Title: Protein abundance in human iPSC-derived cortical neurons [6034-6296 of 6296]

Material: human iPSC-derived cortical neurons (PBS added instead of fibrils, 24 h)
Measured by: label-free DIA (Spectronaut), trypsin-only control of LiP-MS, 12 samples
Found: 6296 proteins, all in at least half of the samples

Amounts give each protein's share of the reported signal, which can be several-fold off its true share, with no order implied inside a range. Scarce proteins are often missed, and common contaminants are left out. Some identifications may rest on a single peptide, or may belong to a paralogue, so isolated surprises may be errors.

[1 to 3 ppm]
ACVR2B Activin receptor type-2B
AGO3 Protein argonaute-3
AIRIM AFG2-interacting ribosome maturation factor
ALG12 Dol-P-Man:Man(7)GlcNAc(2)-PP-Dol alpha-1,6-mannosyltransferase
ALKBH7 Alpha-ketoglutarate-dependent dioxygenase alkB homolog 7, mitochondrial
AMN1 Protein AMN1 homolog
ARFRP1 ADP-ribosylation factor-related protein 1
ARMH3 Armadillo-like helical domain-containing protein 3
ARSK Arylsulfatase K
ATP6V0A2 V-type proton ATPase 116 kDa subunit a 2
BAG4 BAG family molecular chaperone regulator 4
BICRA BRD4-interacting chromatin-remodeling complex-associated protein
BIRC5 Baculoviral IAP repeat-containing protein 5
BLOC1S4 Biogenesis of lysosome-related organelles complex 1 subunit 4
BRWD1 Bromodomain and WD repeat-containing protein 1
C1orf43 Protein C1orf43
C1orf52 UPF0690 protein C1orf52
C3orf38 Uncharacterized protein C3orf38
C9orf72 Guanine nucleotide exchange factor C9orf72
CARMIL1 F-actin-uncapping protein LRRC16A
CCDC32 Coiled-coil domain-containing protein 32
CCNB2 G2/mitotic-specific cyclin-B2
CDCA5 Sororin
CENPU Centromere protein U
CHAC2 Glutathione-specific gamma-glutamylcyclotransferase 2
CMSS1 Protein CMSS1
COA7 Cytochrome c oxidase assembly factor 7
CTU2 Cytoplasmic tRNA 2-thiolation protein 2
CXXC4 CXXC-type zinc finger protein 4
DDX59 Probable ATP-dependent RNA helicase DDX59
DENND4C DENN domain-containing protein 4C
DHX34 Probable ATP-dependent RNA helicase DHX34
DNAJC16 DnaJ homolog subfamily C member 16
DNAJC25 DnaJ homolog subfamily C member 25
DRC7 Dynein regulatory complex subunit 7
ECT2 Protein ECT2
EFR3B Protein EFR3 homolog B
ERO1B ERO1-like protein beta
EYA3 Protein phosphatase EYA3
FARP2 FERM, ARHGEF and pleckstrin domain-containing protein 2
FAT4 Protocadherin Fat 4
FBXL15 F-box/LRR-repeat protein 15
GCC1 GRIP and coiled-coil domain-containing protein 1
GDPGP1 GDP-D-glucose phosphorylase 1
GFOD2 Glucose-fructose oxidoreductase domain-containing protein 2
GRID1 Glutamate receptor ionotropic, delta-1
HEATR5A HEAT repeat-containing protein 5A
INPP5B Type II inositol 1,4,5-trisphosphate 5-phosphatase
INTS12 Integrator complex subunit 12
ITGB5 Integrin beta-5
KIN DNA/RNA-binding protein KIN17
LMF1 Lipase maturation factor 1
LPP Lipoma-preferred partner
LRRN2 Leucine-rich repeat neuronal protein 2
LYSMD3 LysM and putative peptidoglycan-binding domain-containing protein 3
MAN1B1 Endoplasmic reticulum mannosyl-oligosaccharide 1,2-alpha-mannosidase
MAP3K4 Mitogen-activated protein kinase kinase kinase 4
MAP4K5 Mitogen-activated protein kinase kinase kinase kinase 5
MARS2 Methionine--tRNA ligase, mitochondrial
MCL1 Induced myeloid leukemia cell differentiation protein Mcl-1
MGA MAX gene-associated protein
MMRN1 Multimerin-1
MOCS2 Molybdopterin synthase catalytic subunit
MT-CYB Cytochrome b
MTRF1L Peptide chain release factor 1-like, mitochondrial
MUL1 Mitochondrial ubiquitin ligase activator of NFKB 1
NDRG1 Protein NDRG1
NKTR NK-tumor recognition protein
NUB1 NEDD8 ultimate buster 1
PAK5 Serine/threonine-protein kinase PAK 5
PARP16 Protein mono-ADP-ribosyltransferase PARP16
PCSK5 Proprotein convertase subtilisin/kexin type 5
PEX16 Peroxisomal membrane protein PEX16
PIGH Phosphatidylinositol N-acetylglucosaminyltransferase subunit H
PLEKHA7 Pleckstrin homology domain-containing family A member 7
POLR3B DNA-directed RNA polymerase III subunit RPC2
PYURF Protein preY, mitochondrial
RANGRF Ran guanine nucleotide release factor
RBM47 RNA-binding protein 47
RC3H1 Roquin-1
RHOBTB3 Rho-related BTB domain-containing protein 3
RNF13 E3 ubiquitin-protein ligase RNF13
RNF41 E3 ubiquitin-protein ligase NRDP1
S1PR1 Sphingosine 1-phosphate receptor 1
SENP7 Sentrin-specific protease 7
SIK2 Serine/threonine-protein kinase SIK2
SINHCAF SIN3-HDAC complex-associated factor
SIX5 Homeobox protein SIX5
SLU7 Pre-mRNA-splicing factor SLU7
SNX21 Sorting nexin-21
SPARCL1 SPARC-like protein 1
SPECC1 Cytospin-B
SSNA1 Microtubule nucleation factor SSNA1
TBCK TBC domain-containing protein kinase-like protein
THAP12 52 kDa repressor of the inhibitor of the protein kinase
THBS3 Thrombospondin-3
TMF1 TATA element modulatory factor
TTI2 TELO2-interacting protein 2
TTL Tubulin--tyrosine ligase
TTPAL Alpha-tocopherol transfer protein-like
UQCC6 Ubiquinol-cytochrome c reductase complex assembly factor 6
UQCR11 Cytochrome b-c1 complex subunit 10
USP28 Ubiquitin carboxyl-terminal hydrolase 28
USP40 Ubiquitin carboxyl-terminal hydrolase 40
VAMP3 Vesicle-associated membrane protein 3
VCAM1 Vascular cell adhesion protein 1
WDR76 WD repeat-containing protein 76
WNT3A Protein Wnt-3a
ZBTB40 Zinc finger and BTB domain-containing protein 40
ZDHHC3 Palmitoyltransferase ZDHHC3
ZGPAT Zinc finger CCCH-type with G patch domain-containing protein
ZMYND11 Zinc finger MYND domain-containing protein 11
ZNF185 Zinc finger protein 185

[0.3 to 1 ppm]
ACTR6 Actin-related protein 6
ATP8A1 Phospholipid-transporting ATPase IA
BCL11A BCL11 transcription factor A
BET1L BET1-like protein
BNIP2 BCL2/adenovirus E1B 19 kDa protein-interacting protein 2
C6orf120 UPF0669 protein C6orf120
CAMKK2 Calcium/calmodulin-dependent protein kinase kinase 2
CCDC137 Coiled-coil domain-containing protein 137
CCDC59 Thyroid transcription factor 1-associated protein 26
CCDC71L Coiled-coil domain-containing protein 71L
CCM2 Cerebral cavernous malformations 2 protein
CCP110 Centriolar coiled-coil protein of 110 kDa
CD2AP CD2-associated protein
CECR2 Chromatin remodeling regulator CECR2
CENPH Centromere protein H
CHD5 Chromodomain-helicase-DNA-binding protein 5
CHST10 Carbohydrate sulfotransferase 10
CLEC16A Protein CLEC16A
COA1 Cytochrome c oxidase assembly factor 1 homolog
COQ5 2-methoxy-6-polyprenyl-1,4-benzoquinol methylase, mitochondrial
CRADD Death domain-containing protein CRADD
DGAT1 Diacylglycerol O-acyltransferase 1
DIP2A Disco-interacting protein 2 homolog A
DOCK3 Dedicator of cytokinesis protein 3
DPP10 Inactive dipeptidyl peptidase 10
DPP6 A-type potassium channel modulatory protein DPP6
DSTYK Dual serine/threonine and tyrosine protein kinase
DTNBP1 Dysbindin
FARS2 Phenylalanine--tRNA ligase, mitochondrial
FBN1 Fibrillin-1
FJX1 Four-jointed box protein 1
GFRA1 GDNF family receptor alpha-1
GPX7 Glutathione peroxidase 7
GUCY1A2 Guanylate cyclase soluble subunit alpha-2
GYG2 Glycogenin-2
H2AC4/H2AC25 Histone H2A type 1-B/E
HASPIN Serine/threonine-protein kinase haspin
HELZ Probable helicase with zinc finger domain
IP6K1 Inositol hexakisphosphate kinase 1
KPNA5 Importin subunit alpha-6
LCORL Ligand-dependent nuclear receptor corepressor-like protein
LENG1 Leukocyte receptor cluster member 1
LGMN Legumain
LMTK2 Serine/threonine-protein kinase LMTK2
MAP2K7 Dual specificity mitogen-activated protein kinase kinase 7
MED6 Mediator of RNA polymerase II transcription subunit 6
METRNL Meteorin-like protein
MIEF1 Mitochondrial dynamics protein MIEF1
MINDY2 Ubiquitin carboxyl-terminal hydrolase MINDY-2
MRPL35 Large ribosomal subunit protein bL35m
MYH14 Myosin-14
NAA38 N-alpha-acetyltransferase 38, NatC auxiliary subunit
NCAN Neurocan core protein
NCBP2AS2 Protein NCBP2AS2
NCOR2 Nuclear receptor corepressor 2
NDUFA1 NADH dehydrogenase [ubiquinone] 1 alpha subcomplex subunit 1
NEURL4 Neuralized-like protein 4
NFKBIL1 NF-kappa-B inhibitor-like protein 1
NFX1 Transcriptional repressor NF-X1
NMU Neuromedin-U
NSG1 Neuronal vesicle trafficking-associated protein 1
NUDT14 Uridine diphosphate glucose pyrophosphatase NUDT14
OSBPL3 Oxysterol-binding protein-related protein 3
OSTM1 Osteopetrosis-associated transmembrane protein 1
PABIR1 PPP2R1A-PPP2R2A-interacting phosphatase regulator 1
PIP4P2 Type 2 phosphatidylinositol 4,5-bisphosphate 4-phosphatase
POLA2 DNA polymerase alpha subunit B
POLRMT DNA-directed RNA polymerase, mitochondrial
PPCDC Phosphopantothenoylcysteine decarboxylase
PRKAB2 5'-AMP-activated protein kinase subunit beta-2
PRKCE Protein kinase C epsilon type
RCCD1 RCC1 domain-containing protein 1
RCOR3 REST corepressor 3
REXO4 RNA exonuclease 4
RFX1 MHC class II regulatory factor RFX1
RFX2 DNA-binding protein RFX2
RUNDC3A RUN domain-containing protein 3A
SEMA4B Semaphorin-4B
SENP2 Sentrin-specific protease 2
SENP6 Sentrin-specific protease 6
SIDT2 SID1 transmembrane family member 2
SLC39A9 Zinc transporter ZIP9
SLX9 Ribosome biogenesis protein SLX9 homolog
SPAG5 Sperm-associated antigen 5
SRPX Sushi repeat-containing protein SRPX
STK3 Serine/threonine-protein kinase 3
STON1 Stonin-1
TFB2M Dimethyladenosine transferase 2, mitochondrial
TFDP2 Transcription factor Dp-2
TGFBR1 TGF-beta receptor type-1
THADA tRNA (32-2'-O)-methyltransferase regulator THADA
TINF2 TERF1-interacting nuclear factor 2
TMEM129 E3 ubiquitin-protein ligase TM129
TMEM132D Transmembrane protein 132D
TMEM179B Transmembrane protein 179B
TOR1B Torsin-1B
TOR3A Torsin-3A
TP53BP2 Apoptosis-stimulating of p53 protein 2
TPRG1L Tumor protein p63-regulated gene 1-like protein
TRIM59 Tripartite motif-containing protein 59
TRNAU1AP tRNA selenocysteine 1-associated protein 1
UBE2J2 Ubiquitin-conjugating enzyme E2 J2
USP42 Ubiquitin carboxyl-terminal hydrolase 42
UTP25 U3 small nucleolar RNA-associated protein 25 homolog
VASN Vasorin
WDR45 WD repeat domain phosphoinositide-interacting protein 4
ZC3H8 Zinc finger CCCH domain-containing protein 8
ZFP37 Zinc finger protein 37 homolog
ZFYVE16 Zinc finger FYVE domain-containing protein 16
ZNF260 Zinc finger protein 260
ZNF574 Zinc finger protein 574
ZNRF1 E3 ubiquitin-protein ligase ZNRF1

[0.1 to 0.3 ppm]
ANAPC5 Anaphase-promoting complex subunit 5
ANTXR2 Anthrax toxin receptor 2
BBC3 Bcl-2-binding component 3, isoforms 1/2
CEP112 Centrosomal protein of 112 kDa
COQ8A Atypical kinase COQ8A, mitochondrial
DDX28 Probable ATP-dependent RNA helicase DDX28
H3C15 Histone H3.2
LATS1 Serine/threonine-protein kinase LATS1
NOPCHAP1 NOP protein chaperone 1
NSMAF Protein FAN
PCSK1 Neuroendocrine convertase 1
POM121 Nuclear envelope pore membrane protein POM 121
PTRH1 Peptidyl-tRNA hydrolase
RALGPS2 Ras-specific guanine nucleotide-releasing factor RalGPS2
SELENOK Selenoprotein K
SFXN2 Sideroflexin-2
SKA3 Spindle and kinetochore-associated protein 3
SLC35B1 Solute carrier family 35 member B1
SLC8A2 Sodium/calcium exchanger 2
SMG5 Nonsense-mediated mRNA decay factor SMG5
SRA1 Steroid receptor RNA activator 1
TBK1 Serine/threonine-protein kinase TBK1
TFDP1 Transcription factor Dp-1
UIMC1 BRCA1-A complex subunit RAP80
ZNF644 Zinc finger protein 644
ZNF664 Zinc finger protein 664

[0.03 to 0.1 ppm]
DMXL1 DmX-like protein 1
MLYCD Malonyl-CoA decarboxylase, mitochondrial
NTNG1 Netrin-G1
SERGEF Secretion-regulating guanine nucleotide exchange factor
SLITRK5/SLITRK6 SLIT and NTRK-like protein 5
WARS2 Tryptophan--tRNA ligase, mitochondrial
XYLT1 Xylosyltransferase 1
ZNF740 Zinc finger protein 740

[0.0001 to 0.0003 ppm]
ZNF358 Zinc finger protein 358

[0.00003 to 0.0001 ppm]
ANAPC16 Anaphase-promoting complex subunit 16
MNT Max-binding protein MNT

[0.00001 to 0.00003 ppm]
DGCR8 Microprocessor complex subunit DGCR8